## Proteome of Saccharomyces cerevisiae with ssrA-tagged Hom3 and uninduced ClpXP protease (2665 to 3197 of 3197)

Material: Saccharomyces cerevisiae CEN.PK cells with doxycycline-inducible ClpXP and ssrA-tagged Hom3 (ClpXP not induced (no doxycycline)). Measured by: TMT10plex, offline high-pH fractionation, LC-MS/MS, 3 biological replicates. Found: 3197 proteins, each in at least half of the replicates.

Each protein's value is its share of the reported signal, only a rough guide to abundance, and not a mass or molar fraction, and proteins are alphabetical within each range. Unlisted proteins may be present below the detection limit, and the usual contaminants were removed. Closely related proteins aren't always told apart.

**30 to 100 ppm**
  AI2 Putative COX1/OXI3 intron 2 protein
  AIM46 Altered inheritance of mitochondria protein 46, mitochondrial
  APC4 Anaphase-promoting complex subunit 4
  ARI1 NADPH-dependent aldehyde reductase ARI1
  ARP8 Actin-like protein ARP8
  ATG2 Autophagy-related protein 2
  AZF1 Transcription factor AZF1
  BRR6 Nucleus export protein BRR6
  BST1 GPI inositol-deacylase
  BUD31 Pre-mRNA-splicing factor BUD31
  BUL2 Ubiquitin ligase-binding protein BUL2
  BXI1 Bax inhibitor 1
  CAF120 CCR4-NOT transcriptional complex subunit CAF120
  CBF2 Centromere DNA-binding protein complex CBF3 subunit A
  CDC13 Cell division control protein 13
  CDC15 Cell division control protein 15
  CDC4 Cell division control protein 4
  CIR1 Probable electron transfer flavoprotein subunit beta
  CYT2 Holocytochrome-c1 synthase
  DBP1 ATP-dependent RNA helicase DBP1
  DCW1 Mannan endo-1,6-alpha-mannosidase DCW1
  DIA4 Serine--tRNA ligase, mitochondrial
  DOA4 Ubiquitin carboxyl-terminal hydrolase 4
  DUF1 DUB-associated factor 1
  EFM2 Protein-lysine N-methyltransferase EFM2
  ERG7 Lanosterol synthase ERG7
  EUC1 Transcription factor-like protein EUC1
  EXG2 Glucan 1,3-beta-glucosidase 2
  FCP1 RNA polymerase II subunit A C-terminal domain phosphatase
  FMP25 Protein FMP25, mitochondrial
  GTF1 Glutamyl-tRNA(Gln) amidotransferase subunit F, mitochondrial
  GYP5 GTPase-activating protein GYP5
  HPM1 Histidine protein methyltransferase 1
  HUL5 E3 ubiquitin-protein ligase HUL5
  IFH1 Protein IFH1
  ILM1 Protein ILM1
  IMD3 Inosine-5'-monophosphate dehydrogenase 3
  KCH1 Low affinity K(+) transporter 1
  KKQ8 Probable serine/threonine-protein kinase KKQ8
  KRE5 Killer toxin-resistance protein 5
  LCB1 Serine palmitoyltransferase 1
  MED7 Mediator of RNA polymerase II transcription subunit 7
  MME1 Mitochondrial magnesium exporter 1
  MRPL15 Large ribosomal subunit protein mL57
  MRS1 Mitochondrial RNA-splicing protein MRS1
  MSB3 GTPase-activating protein GYP3
  MSB4 GTPase-activating protein MSB4
  NSI1 RNA polymerase I termination factor
  NUR1 Nuclear rim protein 1
  NUS1 Dehydrodolichyl diphosphate synthase complex subunit NUS1
  ODC1 Mitochondrial 2-oxodicarboxylate carrier 1
  PBN1 Protein PBN1
  PCP1 Rhomboid protein 1, mitochondrial
  PDR17 Phosphatidylinositol transfer protein PDR17
  PHR1 Deoxyribodipyrimidine photo-lyase, mitochondrial
  PKH2 Serine/threonine-protein kinase PKH2
  PKP1 [Pyruvate dehydrogenase (acetyl-transferring)] kinase 1, mitochondrial
  PNC1 Nicotinamidase
  POL32 DNA polymerase delta subunit 3
  PPA2 Inorganic pyrophosphatase, mitochondrial
  PPM1 Leucine carboxyl methyltransferase 1
  PPS1 Dual specificity protein phosphatase PPS1
  PRP31 Pre-mRNA-processing factor 31
  PTC2 Protein phosphatase 2C homolog 2
  PTC4 Protein phosphatase 2C homolog 4
  RIB5 Riboflavin synthase
  RNH202 Ribonuclease H2 subunit B
  RPB3 DNA-directed RNA polymerase II subunit RPB3
  RPI1 Negative RAS protein regulator protein
  RPP2B Large ribosomal subunit protein P2B
  RRG8 Required for respiratory growth protein 8, mitochondrial
  RRG9 Required for respiratory growth protein 9, mitochondrial
  RSM10 Small ribosomal subunit protein uS10m
  RSM24 Small ribosomal subunit protein mS35
  SAP185 SIT4-associating protein SAP185
  SBE22 Protein SBE22
  SCP1 Transgelin
  SCS2 Vesicle-associated membrane protein-associated protein SCS2
  SCS3 Acyl-coenzyme A diphosphatase SCS3
  SPP1 COMPASS component SPP1
  SPP382 Pre-mRNA-splicing factor SPP382
  SPT10 Protein SPT10
  SPT3 SAGA complex subunit SPT3
  SSA1 Heat shock protein SSA1
  STB6 Protein STB6
  SYF1 Pre-mRNA-splicing factor SYF1
  TFB6 General transcription and DNA repair factor IIH subunit TFB6
  TGL5 Triacylglycerol lipase 5
  TIM13 Mitochondrial import inner membrane translocase subunit TIM13
  TLG1 t-SNARE affecting a late Golgi compartment protein 1
  TMA23 Protein TMA23
  TMN2 Transmembrane 9 superfamily member 2
  TRI1 Protein TRI1
  TRR2 Thioredoxin reductase 2, mitochondrial
  TRX1 Thioredoxin-1
  TUS1 Rho1 guanine nucleotide exchange factor TUS1
  TWF1 Twinfilin-1
  UBP14 Ubiquitin carboxyl-terminal hydrolase 14
  UGO1 Mitochondrial fusion and transport protein UGO1
  UNG1 Uracil-DNA glycosylase
  USE1 Protein transport protein USE1
  VNX1 Low affinity vacuolar monovalent cation/H(+) antiporter
  VPS53 Vacuolar protein sorting-associated protein 53
  VPS64 Vacuolar protein sorting-associated protein 64
  YBR230W-A Uncharacterized protein YBR230W-A
  YDR476C Uncharacterized protein YDR476C
  YFR045W Uncharacterized mitochondrial carrier YFR045W
  YGR237C Uncharacterized protein YGR237C
  YJR098C Uncharacterized protein YJR098C
  YKL075C Uncharacterized protein YKL075C
  YLR177W Uncharacterized protein YLR177W
  YML119W Uncharacterized protein YML119W
  YMR155W Uncharacterized membrane protein YMR155W
  ZRT1 Zinc-regulated transporter 1

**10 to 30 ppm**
  ADH2 Alcohol dehydrogenase 2
  AFI1 ARF3-interacting protein 1
  AGC1 Mitochondrial aspartate-glutamate transporter AGC1
  AIM2 Protein AIM2
  AKR2 Probable palmitoyltransferase AKR2
  ALT2 Inactive alanine aminotransferase
  ALY1 Arrestin-related trafficking adapter 6
  APN2 DNA-(apurinic or apyrimidinic site) endonuclease 2
  APS2 AP-2 complex subunit sigma
  APT1 Adenine phosphoribosyltransferase 1
  ARD1 N-terminal acetyltransferase A complex catalytic subunit ARD1
  ARG81 Arginine metabolism regulation protein II
  ARP2 Actin-related protein 2
  ARP6 Actin-like protein ARP6
  ART10 Arrestin-related trafficking adapter 10
  ATF2 Alcohol O-acetyltransferase 2
  ATG15 Putative lipase ATG15
  ATG21 Autophagy-related protein 21
  ATG22 Autophagy-related protein 22
  ATG23 Autophagy-related protein 23
  ATG26 Sterol 3-beta-glucosyltransferase
  ATG9 Autophagy-related protein 9
  ATP18 ATP synthase subunit J, mitochondrial
  BAP3 Valine amino-acid permease
  BCS1 Mitochondrial chaperone BCS1
  BIR1 Chromosomal passenger complex protein BIR1
  BMT2 25S rRNA (adenine(2142)-N(1))-methyltransferase
  BNA7 Kynurenine formamidase
  BOR1 Boron transporter 1
  BPL1 Biotin--protein ligase
  BRE2 COMPASS component BRE2
  BSP1 F-actin capping regulator BSP1
  BUB2 Mitotic check point protein BUB2
  BUD14 Bud site selection protein 14
  BUG1 Binder of USO1 and GRH1 protein 1
  BYE1 Transcription factor BYE1
  CAB1 Pantothenate kinase CAB1
  CAP1 F-actin-capping protein subunit alpha
  CBP4 Assembly factor CBP4
  CBS2 Cytochrome B translational activator CBS2
  CCA1 CCA tRNA nucleotidyltransferase, mitochondrial
  CCL1 Cyclin CCL1
  CDC10 Cell division control protein 10
  CDC23 Anaphase-promoting complex subunit CDC23
  CDC5 Cell cycle serine/threonine-protein kinase CDC5/MSD2
  CDC7 Cell division control protein 7
  CEM1 3-oxoacyl-[acyl-carrier-protein] synthase homolog
  CHS7 Chitin synthase export chaperone
  CHZ1 Histone H2A.Z-specific chaperone CHZ1
  CLB4 G2/mitotic-specific cyclin-4
  CLD1 Cardiolipin-specific deacylase 1, mitochondrial
  CLP1 mRNA cleavage and polyadenylation factor CLP1
  CMD1 Calmodulin
  CNA1 Serine/threonine-protein phosphatase 2B catalytic subunit A1
  COQ4 Ubiquinone biosynthesis protein COQ4, mitochondrial
  COS6 Protein COS6
  COX13 Cytochrome c oxidase subunit 13, mitochondrial
  COX5B Cytochrome c oxidase subunit 5B, mitochondrial
  CPD1 2',3'-cyclic-nucleotide 3'-phosphodiesterase
  CSH1 Mannosyl phosphorylinositol ceramide synthase CSH1
  CSS1 Secreted protein CSS1
  CUE3 RQC trigger complex subunit CUE3
  CWC2 Pre-mRNA-splicing factor CWC2
  CWC25 Pre-mRNA-splicing factor CWC25
  CYK3 Cytokinesis protein 3
  CYR1 Adenylate cyclase
  DAK2 Dihydroxyacetone kinase 2
  DAL81 Transcriptional activator protein DAL81
  DCS2 Inactive diphosphatase DCS2
  DGA1 Diacylglycerol O-acyltransferase 1
  DIA1 Protein DIA1
  DIB1 Spliceosomal protein DIB1
  DNA2 DNA replication ATP-dependent helicase/nuclease DNA2
  DSF2 Protein DSF2
  DSS4 Protein DSS4
  DUG2 Probable di- and tripeptidase DUG2
  EAF1 Chromatin modification-related protein EAF1
  ECM2 Pre-mRNA-splicing factor SLT11
  ECM30 Protein ECM30
  EKI1 Ethanolamine kinase
  ENV10 SRP-independent targeting protein 2
  ERG2 C-8 sterol isomerase ERG2
  ERP4 Protein ERP4
  ERP5 Protein ERP5
  ERV1 Mitochondrial FAD-linked sulfhydryl oxidase ERV1
  ERV25 Endoplasmic reticulum vesicle protein 25
  ERV41 ER-derived vesicles protein ERV41
  ESA1 Histone acetyltransferase ESA1
  EXO70 Exocyst complex component EXO70
  FAA2 Long-chain-fatty-acid--CoA ligase 2
  FAR8 Factor arrest protein 8
  FCY1 Cytosine deaminase
  FEN2 Pantothenate transporter FEN2
  FLC1 Flavin carrier protein 1
  FMO1 Thiol-specific monooxygenase
  FRE3 Ferric reductase transmembrane component 3
  FRE8 Probable ferric reductase transmembrane component 8
  FUN19 SWIRM domain-containing protein FUN19
  FUS3 Mitogen-activated protein kinase FUS3
  GAB1 GPI transamidase component GAB1
  GAD1 Glutamate decarboxylase
  GCN4 General control transcription factor GCN4
  GCR1 Glycolytic genes transcriptional activator GCR1
  GCY1 Glycerol 2-dehydrogenase (NADP(+))
  GEP3 Genetic interactor of prohibitins 3, mitochondrial
  GLC3 1,4-alpha-glucan-branching enzyme
  GOR1 Glyoxylate reductase 1
  GPI11 Glycosylphosphatidylinositol anchor biosynthesis protein 11
  GPM2 Phosphoglycerate mutase 2
  GTT1 Glutathione S-transferase 1
  GYP1 GTPase-activating protein GYP1
  GYP6 GTPase-activating protein GYP6
  HDA3 HDA1 complex subunit 3
  HEM25 Mitochondrial glycine transporter
  HEM3 Porphobilinogen deaminase
  HER1 HMG2-induced ER-remodeling protein 1
  HFI1 SAGA complex subunit HFI1
  HIR2 Protein HIR2
  HMI1 ATP-dependent DNA helicase HMI1, mitochondrial
  HOT1 High-osmolarity-induced transcription protein 1
  HRD1 ERAD-associated E3 ubiquitin-protein ligase HRD1
  HRQ1 ATP-dependent helicase HRQ1
  HSF1 Heat shock transcription factor
  HSP42 Heat shock protein 42
  HUA2 Protein HUA2
  HUT1 UDP-galactose transporter homolog 1
  IGO1 mRNA stability protein IGO1
  ILV1 Threonine dehydratase, mitochondrial
  INM2 Inositol monophosphatase 2
  INN1 Ingression protein 1
  INP52 Polyphosphatidylinositol phosphatase INP52
  INP54 Phosphatidylinositol 4,5-bisphosphate 5-phosphatase INP54
  IPT1 Inositolphosphotransferase 1
  IRC19 Increased recombination centers protein 19
  IRC24 Benzil reductase ((S)-benzoin forming) IRC24
  ITR2 Myo-inositol transporter 2
  IZH2 ADIPOR-like receptor IZH2
  JJJ1 J protein JJJ1
  JSN1 Protein JSN1
  KEL1 Kelch repeat-containing protein 1
  KEX1 Pheromone-processing carboxypeptidase KEX1
  KEX2 Kexin
  KIP2 Kinesin-like protein KIP2
  KIP3 Kinesin-like protein KIP3
  KTD1 Protein-toxin resistance protein KTD1
  KTR4 Probable mannosyltransferase KTR4
  LAS21 GPI ethanolamine phosphate transferase 2
  LCB5 Sphingoid long chain base kinase 5
  LCL3 Probable endonuclease LCL3
  LEU5 Mitochondrial carrier protein LEU5
  LIN1 Protein LIN1
  LIP2 Octanoyltransferase, mitochondrial
  LSB6 Phosphatidylinositol 4-kinase LSB6
  MAD3 Spindle assembly checkpoint component MAD3
  MAL11 General alpha-glucoside permease
  MBA1 Inner membrane mitoribosome receptor MBA1, mitochondrial
  MCH1 Probable transporter MCH1
  MDM1 Structural protein MDM1
  MDS3 Negative regulator of sporulation MDS3
  MDV1 Mitochondrial division protein 1
  MEF2 Ribosome-releasing factor 2, mitochondrial
  MEP2 Ammonium transporter MEP2
  MET1 Uroporphyrinogen-III C-methyltransferase
  MET28 Transcriptional activator of sulfur metabolism MET28
  MET4 Transcriptional activator of sulfur metabolism MET4
  MEU1 S-methyl-5'-thioadenosine phosphorylase
  MIC12 MICOS complex subunit MIC12
  MMS2 Ubiquitin-conjugating enzyme variant MMS2
  MNE1 Protein MNE1
  MNL2 Putative endoplasmic reticulum mannosidase MNL2
  MOT3 Transcriptional activator/repressor MOT3
  MRC1 Mediator of replication checkpoint protein 1
  MRH4 ATP-dependent RNA helicase MRH4, mitochondrial
  MRP1 Small ribosomal subunit protein mS43
  MRP49 Large ribosomal subunit protein mL61
  MRPL13 Large ribosomal subunit protein mL50
  MRPL37 Large ribosomal subunit protein mL54
  MRPL38 Large ribosomal subunit protein uL14m
  MRPS16 Small ribosomal subunit protein bS16m
  MSB1 Morphogenesis-related protein MSB1
  MSC1 Meiotic sister chromatid recombination protein 1
  MSC2 Probable zinc transporter MSC2
  MSC3 Meiotic sister-chromatid recombination protein 3
  MSE1 Glutamate--tRNA ligase, mitochondrial
  MSO1 Protein MSO1
  MSR1 Arginine--tRNA ligase, mitochondrial
  MSS2 Protein MSS2, mitochondrial
  MTC5 Maintenance of telomere capping protein 5
  MTF2 Mitochondrial translation factor 2
  MUD2 Splicing factor MUD2
  MUS81 Crossover junction endonuclease MUS81
  NCB2 Negative cofactor 2 complex subunit beta
  NCS6 Cytoplasmic tRNA 2-thiolation protein 1
  NKP1 Inner kinetochore subunit NKP1
  NPL4 Nuclear protein localization protein 4
  NSE4 Non-structural maintenance of chromosome element 4
  NTO1 NuA3 HAT complex component NTO1
  NUP84 Nucleoporin NUP84
  OCA6 Putative tyrosine-protein phosphatase OCA6
  OPY1 Pleckstrin homology domain protein OPY1
  ORC4 Origin recognition complex subunit 4
  ORC5 Origin recognition complex subunit 5
  PAA1 Polyamine N-acetyltransferase 1
  PAF1 RNA polymerase II-associated protein 1
  PCD1 Peroxisomal coenzyme A diphosphatase 1, peroxisomal
  PET191 Mitochondrial protein PET191
  PET54 Protein PET54
  PEX6 Peroxisomal ATPase PEX6
  PFA5 Palmitoyltransferase PFA5
  PGS1 CDP-diacylglycerol--glycerol-3-phosphate 3-phosphatidyltransferase
  PHB1 Prohibitin-1
  PLB2 Lysophospholipase 2
  PMU1 Probable phosphoglycerate mutase PMU1
  POL30 Proliferating cell nuclear antigen
  PPH3 Serine/threonine-protein phosphatase 4 catalytic subunit
  PRM8 Pheromone-regulated membrane protein 8
  PRP22 Pre-mRNA-splicing factor ATP-dependent RNA helicase PRP22
  PRY2 Protein PRY2
  PSD1 Phosphatidylserine decarboxylase proenzyme 1, mitochondrial
  PSP1 Protein PSP1
  PST2 Protoplast secreted protein 2
  PTC6 [Pyruvate dehydrogenase [acetyl-transferring]]-phosphatase 2, mitochondrial
  PTI1 Protein PTI1
  PTP2 Tyrosine-protein phosphatase 2
  PTR3 SPS-sensor component PTR3
  PUS6 tRNA pseudouridine(31) synthase
  PXP1 2-hydroxyacyl-CoA lyase
  RAD1 DNA repair protein RAD1
  RAD50 DNA repair protein RAD50
  REX2 Oligoribonuclease, mitochondrial
  RFM1 Repression factor of MSEs protein 1
  RFS1 Protein RFS1
  RGT2 High glucose sensor RGT2
  RHO4 GTP-binding protein RHO4
  RHO5 GTP-binding protein RHO5
  RIM4 Meiotic activator RIM4
  RIM8 pH-response regulator protein palF/RIM8
  RKM5 Ribosomal lysine N-methyltransferase 5
  RMD1 Sporulation protein RMD1
  RMI1 RecQ-mediated genome instability protein 1
  RMT2 Protein arginine N-methyltransferase 2
  RPB11 DNA-directed RNA polymerase II subunit RPB11
  RPL9B Large ribosomal subunit protein uL6B
  RRB1 Ribosome assembly protein RRB1
  RRD2 Serine/threonine-protein phosphatase 2A activator 2
  RRG1 Required for respiratory growth protein 1, mitochondrial
  RRP42 Exosome complex component RRP42
  RRP43 Exosome complex component RRP43
  RRP46 Exosome complex component RRP46
  RSM27 Small ribosomal subunit protein mS33
  RSR1 Ras-related protein RSR1
  RTC5 Restriction of telomere capping protein 5
  RTG3 Retrograde regulation protein 3
  RTT109 Histone acetyltransferase RTT109
  RUD3 GRIP domain-containing protein RUD3
  SAM35 Sorting assembly machinery 35 kDa subunit
  SAM4 Homocysteine S-methyltransferase 2
  SAM50 Sorting assembly machinery 50 kDa subunit
  SAY1 Steryl acetyl hydrolase 1
  SCD6 Protein SCD6
  SCM3 Protein SCM3
  SCO2 Protein SCO2, mitochondrial
  SDH4 Succinate dehydrogenase [ubiquinone] cytochrome b small subunit, mitochondrial
  SDS23 Protein SDS23
  SEC59 Dolichol kinase
  SEC9 Protein transport protein SEC9
  SEG2 Eisosome protein SEG2
  SEI1 Seipin
  SEN54 tRNA-splicing endonuclease subunit SEN54
  SER3 D-3-phosphoglycerate dehydrogenase 1
  SGS1 ATP-dependent helicase SGS1
  SHE9 Sensitive to high expression protein 9, mitochondrial
  SIL1 Nucleotide exchange factor SIL1
  SIP1 SNF1 protein kinase subunit beta-1
  SIR1 Regulatory protein SIR1
  SIR4 Regulatory protein SIR4
  SIT1 Siderophore iron transporter 1
  SIW14 Inositol diphosphatase SIW14
  SIZ1 E3 SUMO-protein ligase SIZ1
  SKG6 Protein SKG6
  SKI7 Superkiller protein 7
  SKP2 F-box protein SKP2
  SLF1 Protein SLF1
  SLY1 Protein SLY1
  SMD1 Small nuclear ribonucleoprotein Sm D1
  SMI1 Cell wall assembly regulator SMI1
  SMP1 Transcription factor SMP1
  SNF4 5'-AMP-activated protein kinase subunit gamma
  SNT309 Pre-mRNA-splicing factor SNT309
  SNU13 13 kDa ribonucleoprotein-associated protein
  SNZ1 Pyridoxal 5'-phosphate synthase subunit SNZ1
  SOL4 6-phosphogluconolactonase 4
  SPT20 SAGA complex subunit SPT20
  SPT23 Protein SPT23
  SRF1 Regulator of phospholipase D SRF1
  SRO77 Lethal(2) giant larvae protein homolog SRO77
  SSF2 Ribosome biogenesis protein SSF2
  SSN8 RNA polymerase II holoenzyme cyclin-like subunit
  SSU1 Sulfite efflux pump SSU1
  STE5 Protein STE5
  STE6 Alpha-factor-transporting ATPase
  STR2 Cystathionine gamma-synthase
  SWI5 Transcriptional factor SWI5
  SYP1 Suppressor of yeast profilin deletion
  TAD3 tRNA-specific adenosine deaminase subunit TAD3
  TAF8 Transcription initiation factor TFIID subunit 8
  TAT2 Tryptophan permease
  TDA9 Probable transcription factor TDA9
  TEL2 Telomere length regulation protein TEL2
  TFA1 Transcription initiation factor IIE subunit alpha
  TFB2 General transcription and DNA repair factor IIH subunit TFB2
  TFB3 RNA polymerase II transcription factor B subunit 3
  TFS1 Carboxypeptidase Y inhibitor
  THI80 Thiamine pyrophosphokinase
  TIM11 ATP synthase subunit e, mitochondrial
  TOD6 Transcriptional regulatory protein TOD6
  TPC1 Mitochondrial thiamine pyrophosphate carrier 1
  TPN1 Vitamin B6 transporter TPN1
  TPO4 Polyamine transporter 4
  TPT1 tRNA 2'-phosphotransferase
  TRS23 Trafficking protein particle complex subunit 23
  TTI2 TEL2-interacting protein 2
  TY1B-MR1 Transposon Ty1-MR1 Gag-Pol polyprotein
  UBP12 Ubiquitin carboxyl-terminal hydrolase 12
  UBP7 Ubiquitin carboxyl-terminal hydrolase 7
  UIP4 ULP1-interacting protein 4
  UPC2 Sterol uptake control protein 2
  URC2 Uracil catabolism protein 2
  VAC7 Vacuolar segregation protein 7
  VFA1 VPS4-associated protein 1
  VHR1 Transcription factor VHR1
  VPS71 Vacuolar protein sorting-associated protein 71
  VRG4 GDP-mannose transporter 1
  VTA1 Vacuolar protein sorting-associated protein VTA1
  VTH1 VPS10 homolog 1
  YAT1 Putative mitochondrial carnitine O-acetyltransferase
  YBR220C Uncharacterized membrane protein YBR220C
  YBR225W Uncharacterized protein YBR225W
  YBR287W Uncharacterized transporter YBR287W
  YCR087C-A UPF0743 protein YCR087C-A
  YDL144C Uncharacterized protein YDL144C
  YDL183C Uncharacterized protein YDL183C
  YDR132C Uncharacterized protein YDR132C
  YDR239C Uncharacterized protein YDR239C
  YEF1 ATP-NADH kinase YEF1
  YEL1 Guanine-nucleotide exchange factor YEL1
  YER152C Uncharacterized protein YER152C
  YET2 Endoplasmic reticulum transmembrane protein 2
  YGL039W Putative uncharacterized oxidoreductase YGL039W
  YGL082W Uncharacterized protein YGL082W
  YGR016W Uncharacterized membrane protein YGR016W
  YGR122W Uncharacterized protein YGR122W
  YHR078W Uncharacterized protein YHR078W
  YIL067C Uncharacterized protein YIL067C
  YIR035C Uncharacterized oxidoreductase YIR035C
  YJR011C Uncharacterized protein YJR011C
  YKL033W-A Probable pseudouridine-5'-phosphatase YKL033W-A
  YLL054C Uncharacterized transcriptional regulatory protein YLL054C
  YLR278C Uncharacterized transcriptional regulatory protein YLR278C
  YLR283W Uncharacterized protein YLR283W, mitochondrial
  YLR345W Putative 6-phosphofructo-2-kinase/fructose-2,6-bisphosphatase YLR345W
  YLR407W Uncharacterized protein YLR407W
  YLR413W Cell membrane protein YLR413W
  YML079W Uncharacterized protein YML079W
  YMR130W Uncharacterized protein YMR130W
  YMR160W Uncharacterized protein YMR160W
  YMR196W Uncharacterized protein YMR196W
  YMR253C Uncharacterized membrane protein YMR253C
  YMR310C Putative methyltransferase YMR310C
  YNL035C Uncharacterized WD repeat-containing protein YNL035C
  YNR034W-A Uncharacterized protein YNR034W-A
  YNR040W Uncharacterized protein YNR040W
  YOR389W Uncharacterized protein YOR389W
  YPK2 Serine/threonine-protein kinase YPK2/YKR2
  YPL071C Uncharacterized protein YPL071C
  YPR022C Zinc finger protein YPR022C
  YPR169W-A Putative uncharacterized protein YPR169W-A
  YPS3 Aspartic proteinase yapsin-3
  YSP3 Subtilisin-like protease 3
  ZNG1 Zinc-regulated GTPase metalloprotein activator 1

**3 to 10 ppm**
  ACP1 Acyl carrier protein, mitochondrial
  APC2 Anaphase-promoting complex subunit 2
  ARP7 Actin-related protein 7
  ARV1 Protein ARV1
  ATG42 Vacuolar serine-type carboxypeptidase ATG42
  ATP22 Mitochondrial translation factor ATP22
  BNA1 3-hydroxyanthranilate 3,4-dioxygenase
  CEG1 mRNA-capping enzyme subunit alpha
  DOG2 2-deoxyglucose-6-phosphate phosphatase 2
  DUO1 DASH complex subunit DUO1
  ERV15 ER-derived vesicles protein ERV15
  FAR3 Factor arrest protein 3
  FRE2 Ferric/cupric reductase transmembrane component 2
  HAA1 Transcriptional activator HAA1
  HIR1 Protein HIR1
  HOG1 Mitogen-activated protein kinase HOG1
  HTD2 Hydroxyacyl-thioester dehydratase type 2, mitochondrial
  LEA1 U2 small nuclear ribonucleoprotein A'
  MTC6 Maintenance of telomere capping protein 6
  NTC20 Pre-mRNA-splicing factor NTC20
  NUT2 Mediator of RNA polymerase II transcription subunit 10
  OAF1 Oleate-activated transcription factor 1
  PRS2 Ribose-phosphate pyrophosphokinase 2
  RAD26 DNA repair and recombination protein RAD26
  RAX1 Bud site selection protein RAX1
  RBA50 RNA polymerase II-associated protein RBA50
  RDL1 Thiosulfate:glutathione sulfurtransferase
  RDS2 Regulator of drug sensitivity 2
  RIT1 tRNA A64-2'-O-ribosylphosphate transferase
  RPA12 DNA-directed RNA polymerase I subunit RPA12
  SMB1 Small nuclear ribonucleoprotein-associated protein B
  SPO71 Prospore membrane adapter protein SPO71
  TCB3 Tricalbin-3
  TEL1 Serine/threonine-protein kinase TEL1
  TRK1 High-affinity potassium transport protein
  TUB2 Tubulin beta chain
  VPS36 Vacuolar protein-sorting-associated protein 36
  YBR197C Uncharacterized protein YBR197C
  YJR096W Uncharacterized oxidoreductase YJR096W